# Cul4a Cullin-4A in Rattus norvegicus

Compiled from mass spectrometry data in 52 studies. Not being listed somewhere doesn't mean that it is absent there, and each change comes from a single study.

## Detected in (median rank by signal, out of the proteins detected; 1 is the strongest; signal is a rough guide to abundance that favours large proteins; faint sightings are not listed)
spermatocytes: rank 450 of 4300 (1 study)
PC12 cells: rank 560 of 3900 (1 study)
spermatids: rank 770 of 4200 (1 study)
RCS cells: rank 740 of 3400 (1 study)
left atrium: rank 1000 of 5600 (1 study)
right ventricle: rank 1000 of 5300 (1 study)
right atrium: rank 1100 of 5700 (1 study)
left ventricle: rank 1000 of 5400 (1 study)
heart left ventricle: rank 960 of 3300 (4 studies, 530 to 1100)
INS-1E cells: rank 1800 of 10000 (1 study)
heart: rank 1400 of 4300 (6 studies, 740 to 2600)
cardiomyocyte-neuron co-culture: rank 1000 of 2500 (1 study)
oligodendrocyte precursor cells: rank 1300 of 3400 (1 study)
cardiomyocytes: rank 1400 of 4200 (2 studies, 1300 to 1500)
liver: rank 1300 of 3700 (5 studies, 360 to 1800)
cultured neuronal cells: rank 1800 of 6300 (1 study)
ovary: rank 1200 of 2400 (1 study)
spinal cord: rank 2000 of 6700 (2 studies, 1600 to 2300)
neurointermediate lobe of pituitary: rank 2100 of 7400 (2 studies, 2000 to 2200)
Sertoli cells: rank 1700 of 4400 (1 study)
frontal cortex: rank 2100 of 5800 (2 studies, 1600 to 2500)
cardiac fibroblasts: rank 1400 of 2800 (1 study)
testis: rank 1800 of 4400 (2 studies, 1600 to 2100)
cerebral cortex: rank 1800 of 3900 (1 study)
R28 cells: rank 2000 of 4200 (1 study)
primitive heart tube: rank 2600 of 7100 (1 study)
prostate: rank 2100 of 3900 (1 study)
glomerulus: rank 2600 of 6200 (1 study)
heart primordium: rank 2900 of 7200 (1 study)
hippocampus: rank 2600 of 5600 (5 studies, 1700 to 3500)
nucleus accumbens: rank 2700 of 5900 (2 studies, 2400 to 2900)
cortical neurons: rank 2500 of 4700 (1 study)
medial prefrontal cortex: rank 2600 of 4500 (1 study)
kidney tubules: rank 3100 of 5900 (1 study)
cerebellum molecular layer: rank 2900 of 5100 (1 study)
trigeminal ganglion: rank 2900 of 4800 (1 study)
thymus: rank 2700 of 3800 (1 study)
cerebellar white matter: rank 3100 of 4900 (1 study)
bone marrow mesenchymal stromal cells: rank 3800 of 7300 (1 study)
NR8383 cells: rank 3500 of 6000 (1 study)

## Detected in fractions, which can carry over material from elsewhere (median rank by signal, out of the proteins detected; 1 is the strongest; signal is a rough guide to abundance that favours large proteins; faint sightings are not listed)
INS-1E cells, cytoplasm: rank 900 of 6800 (1 study)
INS-1E cells, nucleus: rank 1600 of 9300 (1 study)
frontal cortex, synaptosomes: rank 2000 of 6700 (1 study)

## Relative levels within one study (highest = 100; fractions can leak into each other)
testis 100, skeletal muscle 58, lung 35, kidney 30
fractions of INS-1E cells: cytoplasm 100, nucleus 46, whole 33, membranes 6

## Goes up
membrane-enriched fraction of rat L6 myoblast cell line differentiated into myotubes; 3 days of differentiation vs undifferentiated myoblasts: 1.6× (n=3)
membrane-enriched fraction of rat L6 myoblast cell line differentiated into myotubes; 7-day myotubes vs undifferentiated myoblasts: 2× (n=3)

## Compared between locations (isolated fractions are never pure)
Rattus norvegicus INS-1E cells; cytoplasm vs total lysate: 2.2× higher (n=3)
Rattus norvegicus INS-1E cells; membrane fraction vs total lysate: 6.3× lower (n=3)
Rattus norvegicus; testis vs kidney: 3.4× higher (n=4)